Title: Ras family protein-like protein (LDBPK_090900), Leishmania donovani [E9B9X7]

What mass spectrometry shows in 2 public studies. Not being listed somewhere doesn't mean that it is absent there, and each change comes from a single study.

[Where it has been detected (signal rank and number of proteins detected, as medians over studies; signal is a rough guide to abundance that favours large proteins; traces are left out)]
axenic amastigotes | no. 910 of 2500 (1 study)
cultured cells | no. 2100 of 5800 (2 studies, 2000 to 2100)

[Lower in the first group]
Leishmania donovani ornithine decarboxylase deletion (del-odc) promastigotes | 48 h putrescine starvation vs putrescine-supplemented 0 h | 1.5x (n=3)